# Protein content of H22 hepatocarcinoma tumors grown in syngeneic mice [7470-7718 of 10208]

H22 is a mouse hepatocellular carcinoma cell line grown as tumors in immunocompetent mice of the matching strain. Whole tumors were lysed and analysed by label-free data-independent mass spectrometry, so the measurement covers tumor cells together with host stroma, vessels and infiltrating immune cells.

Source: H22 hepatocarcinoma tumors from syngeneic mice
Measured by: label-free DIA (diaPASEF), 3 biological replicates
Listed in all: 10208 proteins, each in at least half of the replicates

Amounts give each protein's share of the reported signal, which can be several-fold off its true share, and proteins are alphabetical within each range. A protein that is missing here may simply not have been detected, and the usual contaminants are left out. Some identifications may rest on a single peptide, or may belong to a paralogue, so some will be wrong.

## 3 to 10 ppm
Abca9 ATP-binding cassette sub-family A member 9 [Q8K449]
Abi3 ABI gene family member 3 [Q8BYZ1]
Abl2 Tyrosine-protein kinase ABL2 [Q4JIM5]
Adam8 Disintegrin and metalloproteinase domain-containing protein 8 [Q05910]
Adcy7 Adenylate cyclase type 7 [P51829]
Adgrl2 Adhesion G protein-coupled receptor L2 [Q8JZZ7]
Afap1l1 Actin filament-associated protein 1-like 1 [Q8BZI0]
Afg1l AFG1-like ATPase [Q3V384]
Akt3 RAC-gamma serine/threonine-protein kinase [Q9WUA6]
Alox12 Polyunsaturated fatty acid lipoxygenase ALOX12 [P39655]
Ankrd27 Ankyrin repeat domain-containing protein 27 [Q3UMR0]
Antxr1 Anthrax toxin receptor 1 [Q9CZ52]
Aox1 Aldehyde oxidase 1 [O54754]
Apba3 Amyloid-beta A4 precursor protein-binding family A member 3 [O88888]
Aph1b Gamma-secretase subunit APH-1B [Q8C7N7]
Aph1c Putative gamma-secretase subunit APH-1C [Q9DCZ9]
Arf2 ADP-ribosylation factor 2 [Q8BSL7]
Arhgap35 Rho GTPase-activating protein 35 [Q91YM2]
Arl14ep ARL14 effector protein [Q8BIX3]
Arvcf Splicing regulator ARVCF [P98203]
Asrgl1 Isoaspartyl peptidase/L-asparaginase [Q8C0M9]
Atg13 Autophagy-related protein 13 [Q91YI1]
Atp13a3 Polyamine-transporting ATPase 13A3 [Q5XF89]
Atpsckmt ATP synthase subunit C lysine N-methyltransferase [Q9D1Z3]
Atxn7l3 Ataxin-7-like protein 3 [A2AWT3]
B9d1 B9 domain-containing protein 1 [Q9R1S0]
Bahd1 Bromo adjacent homology domain-containing 1 protein [Q497V6]
Bhlhe41 Class E basic helix-loop-helix protein 41 [Q99PV5]
Bloc1s6 Biogenesis of lysosome-related organelles complex 1 subunit 6 [Q9R0C0]
Casq2 Calsequestrin-2 [O09161]
Castor1 Cytosolic arginine sensor for mTORC1 subunit 1 [Q9CWQ8]
Ccnc Cyclin-C [Q62447]
Ccnd3 G1/S-specific cyclin-D3 [P30282]
Ccnq Cyclin-Q [Q8QZR8]
Cd300a CMRF35-like molecule 8 [Q6SJQ0]
Cdcp1 CUB domain-containing protein 1 [Q5U462]
Cdk19 Cyclin-dependent kinase 19 [Q8BWD8]
Cenpb Major centromere autoantigen B [P27790]
Cenpp Centromere protein P [Q9CZ92]
Cenpq Centromere protein Q [Q9CPQ5]
Cep89 Centrosomal protein of 89 kDa [Q9CZX2]
Ces2e Pyrethroid hydrolase Ces2e [Q8BK48]
Cfp Properdin [P11680]
Ckap2l Cytoskeleton-associated protein 2-like [Q7TS74]
Cmtr2 Cap-specific mRNA (nucleoside-2'-O-)-methyltransferase 2 [Q8BWQ4]
Cnnm2 Metal transporter CNNM2 [Q3TWN3]
Cnnm4 Metal transporter CNNM4 [Q69ZF7]
Cnot6 CCR4-NOT transcription complex subunit 6 [Q8K3P5]
Cox17 Cytochrome c oxidase copper chaperone [P56394]
Cpt1b Carnitine O-palmitoyltransferase 1, muscle isoform [Q924X2]
Crabp1 Cellular retinoic acid-binding protein 1 [P62965]
Creld2 Protein disulfide isomerase Creld2 [Q9CYA0]
Ddb2 DNA damage-binding protein 2 [Q99J79]
Dgkq Diacylglycerol kinase theta [Q6P5E8]
Dhdds Dehydrodolichyl diphosphate synthase complex subunit Dhdds [Q99KU1]
Dhtkd1 2-oxoadipate dehydrogenase complex component E1 [A2ATU0]
Dhx34 Probable ATP-dependent RNA helicase DHX34 [Q9DBV3]
Dlg2 Disks large homolog 2 [Q91XM9]
Dmtn Dematin [Q9WV69]
Dna2 DNA replication ATP-dependent helicase/nuclease DNA2 [Q6ZQJ5]
Dnajc14 DnaJ homolog subfamily C member 14 [Q921R4]
Dnlz DNL-type zinc finger protein [Q9D113]
Dop1b Protein DOP1B [Q3UHQ6]
Dusp19 Dual specificity protein phosphatase 19 [Q8K4T5]
Dvl3 Segment polarity protein dishevelled homolog DVL-3 [Q61062]
Edem2 ER degradation-enhancing alpha-mannosidase-like protein 2 [Q8BJT9]
Eeig2 EEIG family member 2 [Q8BQS4]
Eif2ak3 Eukaryotic translation initiation factor 2-alpha kinase 3 [Q9Z2B5]
Elof1 Transcription elongation factor 1 homolog [P60003]
Enkd1 Enkurin domain-containing protein 1 [Q7TSV9]
Entpd7 Ectonucleoside triphosphate diphosphohydrolase 7 [Q3TCT4]
Ercc1 DNA excision repair protein ERCC-1 [P07903]
Fam110a Protein FAM110A [Q8R184]
Fam120b Constitutive coactivator of peroxisome proliferator-activated receptor gamma [Q6RI63]
Fam168a Protein FAM168A [Q8BGZ2]
Fchsd2 F-BAR and double SH3 domains protein 2 [Q3USJ8]
Fem1aa Protein fem-1 homolog A-A [Q9Z2G1]
Fignl1 Fidgetin-like protein 1 [Q8BPY9]
Frmd6 FERM domain-containing protein 6 [Q8C0V9]
Glipr1 Glioma pathogenesis-related protein 1 [Q9CWG1]
Gorab RAB6-interacting golgin [Q8BRM2]
Gpa33 Cell surface A33 antigen [Q9JKA5]
Gpr137b Integral membrane protein GPR137B [Q8BNQ3]
Gzmf Granzyme F [P08883]
Hipk2 Homeodomain-interacting protein kinase 2 [Q9QZR5]
Hnf1a Hepatocyte nuclear factor 1-alpha [P22361]
Hpse Heparanase [Q6YGZ1]
Hs3st2 Heparan sulfate glucosamine 3-O-sulfotransferase 2 [Q673U1]
Ice1 Little elongation complex subunit 1 [E9Q286]
Ice2 Little elongation complex subunit 2 [Q3UZ18]
Idua Alpha-L-iduronidase [P48441]
Igfbp3 Insulin-like growth factor-binding protein 3 [P47878]
Igsf1 Immunoglobulin superfamily member 1 [Q7TQA1]
Ikbke Inhibitor of nuclear factor kappa-B kinase subunit epsilon [Q9R0T8]
Il3ra Interleukin-3 receptor subunit alpha [P26952]
Il6ra Interleukin-6 receptor subunit alpha [P22272]
Ing1 Inhibitor of growth protein 1 [Q9QXV3]
Ing2 Inhibitor of growth protein 2 [Q9ESK4]
Inpp5a Inositol polyphosphate-5-phosphatase A [Q7TNC9]
Iqcj-Schip1/Schip1 IQCJ-SCHIP1 readthrough transcript protein [A0A088MLT8]
Itgb7 Integrin beta-7 [P26011]
Itpkc Inositol-trisphosphate 3-kinase C [Q7TS72]
Jun Transcription factor Jun [P05627]
Kansl2 KAT8 regulatory NSL complex subunit 2 [Q8BQR4]
Kat14 Cysteine-rich protein 2-binding protein [Q8CID0]
Kics2 KICSTOR subunit 2 [Q6P1I3]
Kif13a Kinesin-like protein KIF13A [Q9EQW7]
Klf3 Krueppel-like factor 3 [Q60980]
Klhl20 Kelch-like protein 20 [Q8VCK5]
Kmt2b Histone-lysine N-methyltransferase 2B [O08550]
Lipt1 Lipoyl amidotransferase LIPT1, mitochondrial [Q8VCM4]
Lipt2 Octanoyl-[acyl-carrier-protein]:protein N-octanoyltransferase LIPT2, mitochondrial [Q9D009]
Llph Protein LLP homolog [Q9D945]
Lpar2 Lysophosphatidic acid receptor 2 [Q9JL06]
Lrrc25 Leucine-rich repeat-containing protein 25 [Q8K1T1]
Lyrm1 LYR motif-containing protein 1 [Q9CQB7]
Lzts2 Leucine zipper putative tumor suppressor 2 [Q91YU6]
Mapda N6-Methyl-AMP deaminase [Q80SY6]
Mapk1ip1l MAPK-interacting and spindle-stabilizing protein-like [Q8BH93]
Maz Myc-associated zinc finger protein [P56671]
Mboat1 Membrane-bound glycerophospholipid O-acyltransferase 1 [Q8BH98]
Mcph1 Microcephalin [Q7TT79]
Mcrs1 Microspherule protein 1 [Q99L90]
Med26 Mediator of RNA polymerase II transcription subunit 26 [Q7TN02]
Mef2b Myocyte-specific enhancer factor 2B [O55087]
Metrnl Meteorin-like protein [Q8VE43]
Mfsd11 UNC93-like protein MFSD11 [Q8BJ51]
Mfsd12 Major facilitator superfamily domain-containing protein 12 [Q3U481]
Mllt10 Protein AF-10 [O54826]
Mnt Max-binding protein MNT [O08789]
Mospd1 Motile sperm domain-containing protein 1 [Q8VEL0]
Mvk Mevalonate kinase [Q9R008]
Nat9 Alpha/beta-tubulin-N-acetyltransferase 9 [Q3UG98]
Nck2 Cytoplasmic protein NCK2 [O55033]
Nf2 Merlin [P46662]
Nfatc3 Nuclear factor of activated T-cells, cytoplasmic 3 [P97305]
Nlrp10 NACHT, LRR and PYD domains-containing protein 10 [Q8CCN1]
Nme4 Nucleoside diphosphate kinase, mitochondrial [Q9WV84]
Nmnat3 Nicotinamide/nicotinic acid mononucleotide adenylyltransferase 3 [Q99JR6]
Nsmaf Protein FAN [O35242]
Olfml2b Olfactomedin-like protein 2B [Q3V1G4]
Osgepl1 tRNA N6-adenosine threonylcarbamoyltransferase, mitochondrial [Q6PEB4]
Paat ATPase PAAT [Q9D2Q3]
Pcbp4 Poly(rC)-binding protein 4 [P57724]
Pcgf2 Polycomb group RING finger protein 2 [P23798]
Pcnp PEST proteolytic signal-containing nuclear protein [Q6P8I4]
Pcnt Pericentrin [P48725]
Pdk4 [Pyruvate dehydrogenase (acetyl-transferring)] kinase isozyme 4, mitochondrial [O70571]
Pex11g Peroxisomal membrane protein 11C [Q6P6M5]
Pex12 Peroxisome assembly protein 12 [Q8VC48]
Pex2 Peroxisome biogenesis factor 2 [P55098]
Pgap2 Acyltransferase PGAP2 [Q3TQR0]
Phlda3 Pleckstrin homology-like domain family A member 3 [Q9WV95]
Pianp PILR alpha-associated neural protein [Q6P1B3]
Plekhh1 Pleckstrin homology domain-containing family H member 1 [Q80TI1]
Plekhh3 Pleckstrin homology domain-containing family H member 3 [Q8VCE9]
Plk2 Serine/threonine-protein kinase PLK2 [P53351]
Poc1a POC1 centriolar protein homolog A [Q8JZX3]
Pomgnt2 Protein O-linked-mannose beta-1,4-N-acetylglucosaminyltransferase 2 [Q8BW41]
Ppm1h Protein phosphatase 1H [Q3UYC0]
Ppp1r11 E3 ubiquitin-protein ligase PPP1R11 [Q8K1L5]
Ppp1r2 Protein phosphatase inhibitor 2 [Q9DCL8]
Pptc7 Protein phosphatase PTC7 homolog [Q6NVE9]
Prkag2 5'-AMP-activated protein kinase subunit gamma-2 [Q91WG5]
Qpct Glutaminyl-peptide cyclotransferase [Q9CYK2]
Rab30 Ras-related protein Rab-30 [Q923S9]
Rac3 Ras-related C3 botulinum toxin substrate 3 [P60764]
Rap1gap2 Rap1 GTPase-activating protein 2 [Q5SVL6]
Rasa2 Ras GTPase-activating protein 2 [P58069]
Rbm43 RNA-binding protein 43 [Q99J64]
Rgs3 Regulator of G-protein signaling 3 [Q9DC04]
Rin2 Ras and Rab interactor 2 [Q9D684]
Rint1 RAD50-interacting protein 1 [Q8BZ36]
Rnasel 2-5A-dependent ribonuclease [Q05921]
Rnf220 E3 ubiquitin-protein ligase Rnf220 [Q6PDX6]
Rnf26 E3 ubiquitin-protein ligase RNF26 [Q8BUH7]
Rnf34 E3 ubiquitin-protein ligase RNF34 [Q99KR6]
Rnf4 E3 ubiquitin-protein ligase RNF4 [Q9QZS2]
Rpap2 Putative RNA polymerase II subunit B1 CTD phosphatase Rpap2 [Q8VC34]
Rttn Rotatin [Q8R4Y8]
Rusc2 AP-4 complex accessory subunit RUSC2 [Q80U22]
Saa1 Serum amyloid A-1 protein [P05366]
Scap Sterol regulatory element-binding protein cleavage-activating protein [Q6GQT6]
Scara3 Scavenger receptor class A member 3 [Q8C850]
Scnm1 Sodium channel modifier 1 [Q8K136]
Septin5 Septin-5 [Q9Z2Q6]
Sft2d3 Vesicle transport protein SFT2C [Q9CSV6]
Sh3rf3 E3 ubiquitin-protein ligase SH3RF3 [Q8C120]
Sik2 Serine/threonine-protein kinase SIK2 [Q8CFH6]
Sil1 Nucleotide exchange factor SIL1 [Q9EPK6]
Simc1 SUMO-interacting motif-containing protein 1 [E9Q6E9]
Slc15a3 Solute carrier family 15 member 3 [Q8BPX9]
Slc20a2 Sodium-dependent phosphate transporter 2 [Q80UP8]
Slc22a4 Solute carrier family 22 member 4 [Q9Z306]
Slc25a28 Mitoferrin-2 [Q8R0Z5]
Slc25a36 Solute carrier family 25 member 36 [Q922G0]
Slc25a45 Solute carrier family 25 member 45 [Q8CFJ7]
Slc9a8 Sodium/hydrogen exchanger 8 [Q8R4D1]
Slit3 Slit homolog 3 protein [Q9WVB4]
Smdt1 Essential MCU regulator, mitochondrial [Q9DB10]
Smim29 Small integral membrane protein 29 [Q8R043]
Smpdl3a Cyclic GMP-AMP phosphodiesterase SMPDL3A [P70158]
Smurf2 E3 ubiquitin-protein ligase SMURF2 [A2A5Z6]
Snx11 Sorting nexin-11 [Q91WL6]
Snx14 Sorting nexin-14 [Q8BHY8]
Sp4 Transcription factor Sp4 [Q62445]
Spred2 Sprouty-related, EVH1 domain-containing protein 2 [Q924S7]
Ssh1 Protein phosphatase Slingshot homolog 1 [Q76I79]
Stap1 Signal-transducing adaptor protein 1 [Q9JM90]
Stat5a Signal transducer and activator of transcription 5A [P42230]
Svbp Small vasohibin-binding protein [Q99LQ4]
Synm Synemin [Q70IV5]
Taf11 Transcription initiation factor TFIID subunit 11 [Q99JX1]
Taf3 Transcription initiation factor TFIID subunit 3 [Q5HZG4]
Tango2 Transport and Golgi organization 2 homolog [P54797]
Tbc1d2b TBC1 domain family member 2B [Q3U0J8]
Tbp TATA-box-binding protein [P29037]
Tent2 Poly(A) RNA polymerase GLD2 [Q91YI6]
Tgfb3 Transforming growth factor beta-3 proprotein [P17125]
Tgfbrap1 Transforming growth factor-beta receptor-associated protein 1 [Q3UR70]
Tigar Fructose-2,6-bisphosphatase TIGAR [Q8BZA9]
Tlr3 Toll-like receptor 3 [Q99MB1]
Tmc6 Transmembrane channel-like protein 6 [Q7TN60]
Tmem129 E3 ubiquitin-protein ligase TM129 [Q8K304]
Tmem185b Transmembrane protein 185B [Q8R3R5]
Tmem231 Transmembrane protein 231 [Q3U284]
Tnni2 Troponin I, fast skeletal muscle [P13412]
Traf3ip1 TRAF3-interacting protein 1 [Q149C2]
Trim59 Tripartite motif-containing protein 59 [Q922Y2]
Trmt13 tRNA:m(4)X modification enzyme TRM13 homolog [Q8BYH3]
Ttc21b Tetratricopeptide repeat protein 21B [Q0HA38]
Ttyh3 Protein tweety homolog 3 [Q6P5F7]
Txndc11 Thioredoxin domain-containing protein 11 [Q8K2W3]
Uaca Uveal autoantigen with coiled-coil domains and ankyrin repeats [Q8CGB3]
Ube3b Ubiquitin-protein ligase E3B [Q9ES34]
Ulk3 Serine/threonine-protein kinase ULK3 [Q3U3Q1]
Uqcc3 Ubiquinol-cytochrome-c reductase complex assembly factor 3 [Q8K2T4]
Usp28 Ubiquitin carboxyl-terminal hydrolase 28 [Q5I043]
Usp30 Ubiquitin carboxyl-terminal hydrolase 30 [Q3UN04]
Vav2 Guanine nucleotide exchange factor VAV2 [Q60992]
Wdfy4 WD repeat- and FYVE domain-containing protein 4 [E9Q2M9]
Wdr35 WD repeat-containing protein 35 [Q8BND3]
Zbtb7b Zinc finger and BTB domain-containing protein 7B [Q64321]
Zcchc4 rRNA N(6)-adenosine-methyltransferase ZCCHC4 [Q8BKW4]
Zfand3 AN1-type zinc finger protein 3 [Q497H0]
Zfyve27 Protrudin [Q3TXX3]
Zmiz2 Zinc finger MIZ domain-containing protein 2 [Q8CIE2]
Znf131 Zinc finger protein 131 [Q8K3J5]
Znf639 Zinc finger protein 639 [Q99KZ6]